sucD – Succinate--CoA ligase [ADP-forming] subunit alpha, Bacillus subtilis [P80865]

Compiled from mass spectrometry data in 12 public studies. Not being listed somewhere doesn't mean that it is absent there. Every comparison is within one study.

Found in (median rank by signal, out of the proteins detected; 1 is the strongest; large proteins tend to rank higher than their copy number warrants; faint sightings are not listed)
- pellicle biofilm | rank 57 of 2500 (1 study)
- cultured cells | rank 130 of 1600 (9 studies, middle half 85 to 310)
- spores | rank 390 of 1800 (1 study)

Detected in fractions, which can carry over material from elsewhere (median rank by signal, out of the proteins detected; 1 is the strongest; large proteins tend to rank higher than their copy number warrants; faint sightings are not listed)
- cultured cells, cytosol | rank 53 of 800 (1 study)
- cultured cells, soluble fraction | rank 290 of 1700 (1 study)

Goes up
- 3% ethanol (60 min) vs untreated [Bacillus subtilis PY79 wild-type cells]: 4.9x (n=3)
- 3% ethanol (60 min) vs untreated, in stressosome deletion strain [Bacillus subtilis PY79 cells with clean deletion of rsbRA-rsbS and all other stressosome components]: 3.5x (n=3)
- 3% ethanol (60 min) vs untreated, in rsbRA/rsbS stop-codon strain [Bacillus subtilis PY79 cells with stop codons in rsbRA and rsbS and deletion of other stressosome components]: 3.5x (n=3)
- 30 min at 54 °C vs before heat shock, wild type [Bacillus subtilis cultures grown in LB medium at 37 °C]: 2x (n=3)
- 60 min at 54 °C vs before heat shock, wild type [Bacillus subtilis cultures grown in LB medium at 37 °C]: 5.2x (n=3)
- 60 min at 54 °C vs before heat shock, ymcA deletion [Bacillus subtilis cultures grown in LB medium at 37 °C]: 1.7x (n=3)
- transition phase vs late exponential phase, wild type [Bacillus subtilis 168 cells grown in LB]: 2.4x (n=4)
- transition phase vs late exponential phase, ymcA deletion [Bacillus subtilis 168 cells grown in LB]: 5.4x (n=4)
- transition phase vs late exponential phase, (p)ppGpp0 mutant [Bacillus subtilis 168 cells grown in LB]: 3.3x (n=4)
- transition phase vs late exponential phase, (p)ppGpp0 ymcA double mutant [Bacillus subtilis 168 cells grown in LB]: 2.6x (n=4)

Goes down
- rosA deletion vs wild type [Bacillus subtilis cells grown in LB to mid-exponential phase]: 1.6x (n=3)
- ymcA deletion vs wild type, 60 min after shift to 54 °C [Bacillus subtilis cultures grown in LB medium at 37 °C]: 2.6x (n=3)
- ymcA deletion vs wild type, late exponential phase [Bacillus subtilis 168 cells grown in LB]: 3.3x (n=4)
- ymcA deletion vs (p)ppGpp0 parent, late exponential phase [Bacillus subtilis 168 cells grown in LB]: 3.4x (n=4)